**Tex264, Testis-expressed protein 264 homolog, Mus musculus**

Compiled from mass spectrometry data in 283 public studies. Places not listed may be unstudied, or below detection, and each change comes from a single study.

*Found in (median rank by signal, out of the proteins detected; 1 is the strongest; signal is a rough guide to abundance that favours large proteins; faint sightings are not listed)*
- liver-recruited macrophages; rank 870 of 4600 (1 study)
- liver sinusoidal endothelial cells; rank 1400 of 6500 (1 study)
- full-grown oocytes; rank 1200 of 4200 (1 study)
- GT1-7 cells; rank 1100 of 3700 (1 study)
- mast cells; rank 1600 of 6600 (1 study)
- paw skin; rank 1700 of 6900 (2 studies, 1500 to 2000)
- immortalized bone marrow-derived macrophages; rank 1400 of 4300 (4 studies, 990 to 3000)
- bone marrow-derived macrophages (Mus musculus with Mycobacterium avium); rank 1000 of 2100 (1 study)
- dorsal root ganglion; rank 1900 of 7900 (3 studies, 1600 to 2900)
- Hoxb8-derived macrophages; rank 1600 of 5100 (2 studies, 1200 to 1900)
- 3T3-L1 adipocytes; rank 1200 of 3000 (1 study)
- late 2-cell embryo; rank 1700 of 5200 (2 studies, 1600 to 1800)
- bEnd.3 cells; rank 1700 of 5300 (2 studies, 1600 to 1700)
- J774A.1 cells; rank 1800 of 5900 (1 study)
- fibroblasts; rank 2100 of 7900 (1 study)
- podocytes; rank 2100 of 7400 (1 study)
- oocytes; rank 1500 of 3600 (4 studies, 1400 to 1600)
- pulmonary artery smooth muscle cells; rank 1100 of 2200 (1 study)
- mini-oocytes; rank 1900 of 6000 (1 study)
- gonadal white adipocytes; rank 2200 of 7600 (1 study)
- RAW264.7 cells; rank 2000 of 6200 (1 study)
- gonadal adipose tissue; rank 2000 of 6400 (1 study)
- ML-1 cells; rank 2200 of 7000 (1 study)
- kidney tubules; rank 2000 of 6100 (2 studies, 1300 to 2700)
- intestinal epithelial cells; rank 2200 of 7300 (1 study)
- glomeruli; rank 2600 of 9700 (1 study)
- blastocyst; rank 2000 of 5200 (2 studies, 1700 to 2200)
- Th17 cells; rank 2100 of 6000 (1 study)
- late 1-cell embryo; rank 2000 of 5200 (2 studies, 1900 to 2000)
- epididymal white adipose tissue; rank 2200 of 6700 (2 studies, 1400 to 3100)
- cultured microglia; rank 2300 of 7000 (1 study)
- peritoneal mast cells; rank 1900 of 4700 (1 study)
- KP-1 cells; rank 1700 of 3600 (1 study)
- bone marrow-derived macrophages; rank 2200 of 6100 (9 studies, middle half 1600 to 2500)
- hepatocytes; rank 2100 of 5300 (4 studies, 1600 to 2300)
- cancer-associated fibroblasts; rank 2200 of 5500 (1 study)
- primary myoblasts; rank 2100 of 5000 (2 studies, 2100 to 2200)
- KPK cells; rank 1900 of 3700 (1 study)
- γδT17 cells; rank 2400 of 6100 (1 study)
- small intestine epithelium; rank 2100 of 4900 (1 study)
- C2C12 cells; rank 2400 of 6100 (2 studies, 2000 to 2800)
- sciatic nerve; rank 2600 of 7000 (3 studies, 880 to 3300)
- circle of Willis; rank 2000 of 4000 (1 study)
- MII oocytes; rank 2300 of 5200 (2 studies, 2200 to 2400)
- splenic red pulp macrophages; rank 2500 of 6400 (1 study)
- E0771 cells; rank 2500 of 6000 (1 study)
- small intestine; rank 2500 of 6000 (2 studies, 2100 to 2800)
- pericytes; rank 2300 of 5000 (1 study)
- spinal cord macrophages; rank 3000 of 8400 (1 study)
- nucleus pulposus; rank 2200 of 4300 (1 study)
- intestinal crypts; rank 2100 of 4100 (1 study)
- gastric epithelial cells; rank 2300 of 4400 (1 study)
- small cell lung cancer cells; rank 2600 of 5700 (1 study)
- AML12 cells; rank 2600 of 5800 (2 studies, 2400 to 2800)
- osteoclasts; rank 2000 of 3500 (1 study)
- visceral adipose tissue; rank 2800 of 6400 (2 studies)
- glomerulus; rank 3000 of 7400 (2 studies, 2600 to 3400)
- B16-F10 cells; rank 3000 of 7400 (1 study)
- subcutaneous adipose tissue; rank 3300 of 8700 (1 study)
- retina; rank 3000 of 7300 (3 studies, 2600 to 3100)
- heart left ventricle; rank 2500 of 5000 (1 study)
- IMG microglial cells; rank 3200 of 7700 (2 studies, 2600 to 3800)
- embryonic fibroblasts; rank 3000 of 6600 (14 studies, middle half 2400 to 3300)
- microglia; rank 3100 of 7000 (5 studies, 2800 to 3700)
- liver; rank 2800 of 5700 (42 studies, middle half 2300 to 3200)
- BV-2 cells; rank 3100 of 7100 (2 studies, 2200 to 4000)
- BMA3.1A7 cells; rank 2700 of 5500 (1 study)
- large intestine; rank 3200 of 7300 (1 study)
- hippocampal neurons; rank 3200 of 7300 (2 studies, 2700 to 3600)
- preosteoclasts; rank 2800 of 5600 (1 study)
- subcutaneous white adipose tissue; rank 3100 of 7100 (2 studies, 2400 to 3900)
- quadriceps muscle; rank 2400 of 4200 (2 studies, 1500 to 3400)
- adipose tissue; rank 3000 of 6500 (1 study)
- cerebellum; rank 3100 of 6500 (2 studies, 2900 to 3200)
- calvarial osteoblasts; rank 2700 of 4800 (1 study)
- pancreatic cancer cells; rank 3200 of 7100 (1 study)
- B16 cells; rank 2900 of 5600 (1 study)
- hepatoma cells; rank 3600 of 8600 (1 study)
- thoracic aorta; rank 3500 of 7900 (1 study)
- MIN6 cells; rank 2900 of 5600 (2 studies, 1300 to 4600)
- brain endothelial cells; rank 3000 of 5800 (2 studies, 1900 to 4100)
- cortical neurons; rank 3300 of 6900 (3 studies, 3100 to 4200)
- primary hepatocytes; rank 2800 of 4900 (2 studies, 2100 to 3500)
- stomach; rank 3500 of 7700 (3 studies, 3000 to 4100)
- lung tumor; rank 3000 of 5500 (1 study)
- cardiomyocytes; rank 3000 of 5500 (1 study)
- kidney; rank 3100 of 6000 (11 studies, middle half 2700 to 3600)
- testis; rank 3600 of 7800 (4 studies, 2700 to 4100)
- brown adipose tissue; rank 2900 of 5000 (6 studies, 330 to 4000)
- Th2 cells; rank 3500 of 7200 (2 studies, 2700 to 4300)
- intestine; rank 3600 of 7600 (3 studies, 2000 to 4000)
- kidney glomerulus; rank 3900 of 8800 (1 study)
- LLC cells; rank 3100 of 5500 (1 study)
- lung; rank 3600 of 7400 (8 studies, middle half 3100 to 3900)
- NIH-3T3 cells; rank 2900 of 4900 (5 studies, 2400 to 3800)
- CD4+ T cells; rank 3500 of 7200 (4 studies, 1900 to 4600)
- lung adenocarcinoma cells; rank 3100 of 5500 (1 study)
- Ba/F3 cells; rank 3000 of 4900 (1 study)
- aorta; rank 2900 of 4800 (1 study)
- colon; rank 3900 of 8200 (4 studies, 2600 to 5600)
- cultured hippocampal neurons; rank 2900 of 4400 (1 study)
- embryonic stem cells; rank 3300 of 5900 (2 studies, 2800 to 3900)
- proximal colon; rank 3400 of 5900 (1 study)
- cerebral cortex; rank 3700 of 7000 (5 studies, 2300 to 4000)
- primary neurons; rank 4200 of 9200 (1 study)
- gastrocnemius muscle; rank 3000 of 4700 (2 studies, 2600 to 3500)
- cytotoxic T cells; rank 3600 of 6300 (2 studies, 3500 to 3600)
- hippocampus; rank 3800 of 7000 (6 studies, 3500 to 5500)
- hematopoietic progenitor cells; rank 3600 of 6600 (1 study)
- skin fibroblasts; rank 3300 of 5400 (1 study)
- MEF cells; rank 3200 of 5100 (1 study)
- astrocytes; rank 3700 of 6800 (2 studies, 2500 to 4900)
- brain; rank 3800 of 6900 (13 studies, middle half 3400 to 4500)
- T cells; rank 3700 of 6800 (2 studies, 3600 to 3900)
- peritoneal macrophages; rank 3800 of 6800 (1 study)
- ileum; rank 3600 of 6100 (1 study)
- lung fibroblasts; rank 3900 of 7100 (1 study)
- CD8+ T cells; rank 3900 of 6800 (8 studies, middle half 3200 to 4300)
- prefrontal cortex; rank 3600 of 5600 (4 studies, 2900 to 4200)
- peritoneal exudate cells; rank 3300 of 4700 (1 study)
- immortalized macrophages; rank 3400 of 4900 (1 study)
- spinal cord stem cell cultures; rank 3400 of 4900 (1 study)
- distal colon; rank 3800 of 6000 (1 study)
- spleen; rank 4400 of 7900 (4 studies, 4000 to 5400)
- forebrain; rank 4300 of 7600 (1 study)
- thymus; rank 4500 of 8000 (1 study)
- LM3 cells; rank 3900 of 5800 (1 study)
- heart; rank 4000 of 6000 (5 studies, 2200 to 4200)
- striatum; rank 4700 of 8300 (2 studies, 4200 to 5200)
- hypothalamus; rank 4300 of 6700 (2 studies, 4200 to 4300)
- cortex; rank 4200 of 6700 (1 study)
- CGR8 cells; rank 4100 of 6000 (1 study)
- cardiac outflow tract; rank 4200 of 6200 (1 study)
- ovary; rank 4500 of 6900 (2 studies, 3700 to 5300)
- cortical astrocytes; rank 4400 of 6500 (1 study)
- MH22a cells; rank 4300 of 6300 (1 study)
- thalamus; rank 5200 of 8800 (1 study)
- Hepa 1-6 cells; rank 4900 of 7800 (1 study)
- skeletal muscle; rank 4500 of 6600 (2 studies, 3100 to 6000)
- muscle stem cells; rank 4600 of 6900 (1 study)
- pancreas; rank 5100 of 7900 (1 study)

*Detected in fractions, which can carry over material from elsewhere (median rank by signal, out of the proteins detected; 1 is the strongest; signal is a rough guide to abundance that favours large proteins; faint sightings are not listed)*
- GT1-7 cells, light organelle pellet; rank 420 of 3500 (1 study)
- GT1-7 cells, mitochondria; rank 450 of 3400 (1 study)
- adipocytes, extracellular vesicles; rank 400 of 1800 (1 study)
- small intestinal epithelial cells, membranes; rank 810 of 6400 (1 study)
- bone marrow-derived dendritic cells, phagosomes; rank 550 of 2300 (1 study)
- lung, extracellular vesicles; rank 690 of 2600 (1 study)
- hepatic stellate cells, membranes; rank 1100 of 3900 (1 study)
- bone marrow, membranes; rank 2000 of 8500 (1 study)
- brain microvessels, microvascular fragments; rank 2100 of 9100 (1 study)

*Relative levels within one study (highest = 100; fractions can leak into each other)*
- late 2-cell embryo 100, 4-cell embryo 81, late 1-cell embryo 76, blastocyst 68, down to 8-cell embryo 19
- BV-2 cells 100, cultured microglia 86, microglia 38
- liver 100, kidney 60, brain 34
- gonadal adipose tissue 100, subcutaneous white adipose tissue 79, small intestine 79, liver 57, down to heart 23
- paw skin 100, dorsal root ganglion 78, sciatic nerve 34, dorsal spinal cord 29
- fractions of 4T1 cells: 2800 g pellet 100, motile vesicles 87, blebbisomes 66, large extracellular vesicles 32, down to small extracellular vesicles 8

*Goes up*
- voluntary wheel running vs sedentary, male mice at ZT16 [biceps femoris muscle of young mice]: 1.5x (n=3)
- Compound 27 Elovl1 inhibitor (5 days) vs vehicle [cytoplasmic fraction of bone marrow cells from INR leukemic mice co-cultured with bone marrow endothelial cells]: 2.3x (n=3)
- sorafenib vs DMSO [C2C12 mouse myotubes]: 1.8x (n=3)
- CYLD-deficient vs wild-type, day 3 of reprogramming [mouse embryonic fibroblasts and early iPSC colonies during reprogramming with Yamanaka factors]: 1.6x (n=3)
- Ctu1 knockout vs control, both with 50 nM rapamycin [mouse EPP2 pancreatic cancer cells with doxycycline-induced Cas9]: 1.7x (n=5)
- Elp3 knockout vs control, both with 50 nM rapamycin [mouse EPP2 pancreatic cancer cells with doxycycline-induced Cas9]: 1.6x (n=5)
- 50 nM rapamycin (40 h) vs DMSO in Ctu1 knockout cells [mouse EPP2 pancreatic cancer cells with doxycycline-induced Cas9]: 1.7x (n=5)
- 50 nM rapamycin (40 h) vs DMSO in Elp3 knockout cells [mouse EPP2 pancreatic cancer cells with doxycycline-induced Cas9]: 1.5x (n=5)
- COX10 knockout vs wild type [gastrocnemius muscle of adult male mice]: 1.6x (n=3)
- heterozygous Chchd10 mutant knock-in vs wild type [heart tissue of mice]: 1.3x (n=4)
- 6-AN/Cys@ZIF-8 (24 h) vs untreated [mouse Hepa1-6 hepatoma cells]: 1.9x (n=4)
- hepatocyte-specific HyD-LIR-Venus expression (Alb-Cre) vs HyD-LIR flox/flox control without Cre [livers of 5-week-old HyD-LIR flox/flox mice]: 4.9x
- hepatocyte-specific Atg7 knockout vs control [cytoplasmic fraction of livers from 3-month-old C57BL/6 mice]: 7.4x
- hepatocyte Atg7 knockout with p62 S351A vs control [cytoplasmic fraction of livers from 3-month-old C57BL/6 mice]: 6.2x
- hepatocyte Atg7 knockout with p62 T352A vs control [cytoplasmic fraction of livers from 3-month-old C57BL/6 mice]: 5.4x
- IgE, IL-4 and IL-33 vs untreated [cultured primary mouse mast cells]: 1.6x (n=4)
- day 21 vs day 7 of osteogenic differentiation [matrix vesicles isolated from extracellular matrix of MC3T3-E1 mouse osteoblast cultures]: 2.1x (n=3)
- osmotic stress (sucrose 450 mosm/L, 24 h) vs control medium, both mock transfected [mouse embryonic fibroblast (MEF) cells]: 1.6x (n=5)
- postnatal day 5 vs day 2 [oocytes isolated from mouse ovaries]: 2.2x (n=6)
- beta-cell Vps41 knockout vs floxed control [pancreatic islets of female mice]: 4x (n=3)
- ERK inhibitor (24 h) vs DMSO [primary myoblasts isolated from mouse gastrocnemius muscle and expanded in culture]: 1.8x (n=3)
- hypoxia vs normoxia, wild type [murine T cells]: 1.6x (n=4)

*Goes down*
- 8-cell embryo vs 4-cell embryo [mouse oocytes and preimplantation embryos]: 3.9x (n=3)
- activated vs naive [primary B cells from mouse lymph nodes]: 1.6x (n=3)
- TLR9 ligand added vs none, in Rock1 knockout B cells stimulated with anti-IgM and anti-CD40 [splenic CD23+ B cells from mice, purified and stimulated in vitro]: 1.4x (n=4)
- anti-IgM + anti-CD40 (40 h) vs naive [B cells purified from lymph nodes of adult C57BL/6 mice]: 2.3x (n=3)
- FOXO inhibitor vs none, both with L-carnitine under mTOR inhibitor for 5 days [single pre-implantation mouse embryos]: 1.6x (n=5)
- Ant2 knockout vs wild type [CD8 T cells from spleen of mice]: quantified only in Wild type (n=5)
- CD3/CD28 stimulation for 48 h vs not stimulated, Foxk1 knockout [CD8+ T cells from wild-type mice]: 1.6x (n=4)
- 48 h of epiblast-like cell induction vs untreated [mouse embryonic stem cells (E14TG2a) differentiated towards epiblast-like cells]: quantified only in 0 min (n=4)
- 72 h of epiblast-like cell induction vs untreated [mouse embryonic stem cells (E14TG2a) differentiated towards epiblast-like cells]: quantified only in 0 min (n=4)
- epiblast-like cells (48 h differentiation) vs naive embryonic stem cells, both wild type [epiblast-like cells differentiated for 48 h from mouse J1 embryonic stem cells vs naive mouse J1 embryonic stem cells cultured in 2i/LIF]: 3.3x (n=3)
- Kdm5b knockout pool vs wild type, both with LPS for 24 h [immortalized adult-derived mouse microglial (IMG) cells]: 1.7x (n=3)
- DEN-induced tumor vs saline-treated liver [mitochondria isolated from liver of adult C3H/HeJ mice]: 1.8x (n=8)
- Ndufs4 knockout vs non-targeting control [allograft tumors of mouse melanoma cells grown in C57BL/6 mice]: 1.3x (n=4)
- 4F mini-oocytes (day 21) vs in vivo fully grown oocytes [oocyte-like cells (mini-oocytes) induced in culture from mouse embryonic stem cells vs fully grown oocytes collected from ovaries of mice]: 2.1x (n=3)
- 8F mini-oocytes (day 21) vs in vivo fully grown oocytes [oocyte-like cells (mini-oocytes) induced in culture from mouse embryonic stem cells vs fully grown oocytes collected from ovaries of mice]: 1.8x (n=3)

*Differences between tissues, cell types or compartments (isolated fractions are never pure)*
- MoVes vs small EVs [extracellular vesicles from mouse 4T1 breast cancer cells]: 12x higher (n=3)
- MoVes vs large EVs [extracellular vesicles from mouse 4T1 breast cancer cells]: 2.3x higher (n=3)
- dorsal spinal cord vs dorsal root ganglia [Mus musculus]: 2.6x lower (n=6)
- kidney vs brain [Mus musculus]: 1.7x higher (n=2)
- kidney vs liver, ZT4 [Mus musculus nuclear extract]: 1.5x higher (n=3)
- lobule layer 8 vs lobule layer 1 [hepatocytes sorted by CD73 and E-cadherin from mouse liver]: 6.4x lower (n=5)
- liver vs brain [Mus musculus]: 2.9x higher (n=2)
- sorted mast cells vs total peritoneal exudate cells [Mus musculus]: 3.9x higher (n=6)
- pDC vs cDC2 [Mus musculus]: 2.3x higher (n=4)

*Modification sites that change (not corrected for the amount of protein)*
- S234 phosphorylation (E9Q137): 450 mOsm/l medium vs 350 mOsm/l control, both at 37 °C [quiescent primary lung fibroblasts from mice, grown to confluence in culture]: 1.6x lower (n=2)
- S238 phosphorylation (E9Q137): dexamethasone vs untreated, both insulin-stimulated [mouse 3T3-L1 adipocytes differentiated in culture]: 3.1x higher (n=4)
- S238 phosphorylation (E9Q137): antimycin A vs untreated, both insulin-stimulated [mouse 3T3-L1 adipocytes differentiated in culture]: 10x higher (n=4)
- S238 phosphorylation (E9Q137): dexamethasone vs untreated, both unstimulated [mouse 3T3-L1 adipocytes differentiated in culture]: 2.9x higher (n=4)
- S238 phosphorylation (E9Q137): antimycin A vs untreated, both unstimulated [mouse 3T3-L1 adipocytes differentiated in culture]: 9.4x higher (n=4)
- S238 phosphorylation (E9Q137): HBSS starvation (1 h) vs fed DMEM, in ULK1-re-expressing cells [ULK1/ULK2 double knockout mouse embryonic fibroblasts]: 1.8x lower (n=5)
- S238 phosphorylation (E9Q137): long-acting glucagon analogue vs vehicle, chow diet [liver of mice]: 1.6x lower (n=4)
- S243 phosphorylation (E9Q137): BCNU and auranofin (2 h) vs untreated, both stimulated with insulin [3T3-L1 adipocytes differentiated in culture from fibroblasts]: 1.6x higher (n=4)
- S243 phosphorylation (E9Q137): insulin stimulation vs no insulin, both untreated [3T3-L1 adipocytes differentiated in culture from fibroblasts]: 2.4x higher (n=4)
- S243 phosphorylation (E9Q137): insulin (100 nM, 10 min) vs no insulin, in control cells [mouse 3T3-L1 adipocytes differentiated in culture]: 3.7x higher (n=6)
- S243 phosphorylation (E9Q137): insulin (100 nM, 10 min) vs no insulin, in dexamethasone-treated cells [mouse 3T3-L1 adipocytes differentiated in culture]: 2.7x higher (n=4)
- S243 phosphorylation (E9Q137): chronic insulin vs untreated, both insulin-stimulated [mouse 3T3-L1 adipocytes differentiated in culture]: 1.8x lower (n=4)
- S243 phosphorylation (E9Q137): dexamethasone vs untreated, both insulin-stimulated [mouse 3T3-L1 adipocytes differentiated in culture]: 1.5x lower (n=4); this study has 2 more such comparisons
- S243 phosphorylation (E9Q137): JAK2 V617F vs wild-type JAK2, both untreated [mouse Ba/F3 pro-B cells expressing JAK2]: quantified only in V617F untreated (n=4)
- S243 phosphorylation (E9Q137): HBSS starvation (1 h) vs fed DMEM, in ULK1-re-expressing cells [ULK1/ULK2 double knockout mouse embryonic fibroblasts]: 2.3x lower (n=5)
- S243 phosphorylation (E9Q137): pilocarpine-induced status epilepticus vs mock treatment, both 4 h after, diazepam given to both [hippocampus of adult male C57BL/6N mice]: 1.4x higher (n=4)
- S243 phosphorylation (E9Q137): day 3 vs day 1 after plating, Erk1 R84H [mouse NIH3T3 cell clones stably expressing human Erk1]: 6x lower (n=3)
- S302 phosphorylation (E9Q137): HBSS starvation (1 h) vs fed DMEM, in ULK1-re-expressing cells [ULK1/ULK2 double knockout mouse embryonic fibroblasts]: 1.9x lower (n=5)
- T303 phosphorylation (E9Q137): chronic insulin vs untreated, both insulin-stimulated [mouse 3T3-L1 adipocytes differentiated in culture]: 1.8x higher (n=4)
- T303 phosphorylation (E9Q137): HBSS starvation (1 h) vs fed DMEM, in ULK1-re-expressing cells [ULK1/ULK2 double knockout mouse embryonic fibroblasts]: 1.6x lower (n=5)
- T303 phosphorylation (E9Q137): day 3 vs day 1 after plating, wild-type Erk1 [mouse NIH3T3 cell clones stably expressing human Erk1]: 2.3x lower (n=3)